Lymphocyte antigen 6H (Ly6h) in Rattus norvegicus

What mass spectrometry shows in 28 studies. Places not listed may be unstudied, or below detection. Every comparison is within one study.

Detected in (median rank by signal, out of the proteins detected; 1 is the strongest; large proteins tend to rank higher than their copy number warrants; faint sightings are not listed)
medial amygdala; #280 of 4500 (1 study)
brain; #320 of 3900 (3 studies, 240 to 540)
nucleus accumbens; #580 of 5900 (2 studies, 440 to 730)
hippocampus; #740 of 4400 (9 studies, middle half 350 to 1300)
cerebrospinal fluid; #290 of 480 (1 study)
neocortex; #790 of 3300 (1 study)
medial prefrontal cortex; #1000 of 4500 (1 study)
cortical neurons; #1200 of 3300 (2 studies, 910 to 1400)
urine; #1000 of 1900 (1 study)
frontal cortex; #1800 of 5800 (2 studies, 1200 to 2300)
neurointermediate lobe of pituitary; #2800 of 7400 (2 studies, 2300 to 3300)
spinal cord; #3100 of 6700 (2 studies, 2000 to 4200)
INS-1E cells; #6500 of 10000 (1 study)

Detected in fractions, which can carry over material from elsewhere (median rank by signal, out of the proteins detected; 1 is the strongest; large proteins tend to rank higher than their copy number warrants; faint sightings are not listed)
cortical neurons, cell surface; #19 of 830 (1 study)
brain, synaptic vesicles; #240 of 2300 (2 studies, 220 to 270)
frontal cortex, synaptosomes; #660 of 6700 (1 study)
hippocampus, synaptosomes; #570 of 2100 (1 study)
INS-1E cells, nucleus; #2000 of 9300 (1 study)

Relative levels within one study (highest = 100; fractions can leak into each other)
fractions of INS-1E cells: nucleus 100, whole 8, membranes 6, cytoplasm 2

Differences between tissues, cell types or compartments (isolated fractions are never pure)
Rattus norvegicus INS-1E cells | nucleus vs total lysate | 12× higher (n=3)